## NCU04921 (DUF1295 domain-containing protein), Neurospora crassa [Q7S3U6]

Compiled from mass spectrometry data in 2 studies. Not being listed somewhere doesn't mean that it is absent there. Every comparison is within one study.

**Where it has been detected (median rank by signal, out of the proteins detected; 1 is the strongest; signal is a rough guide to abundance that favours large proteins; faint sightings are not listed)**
- conidia	no. 1400 of 3600 (1 study)
- cultured cells	no. 2100 of 3600 (1 study)
- mycelium	no. 2400 of 3600 (1 study)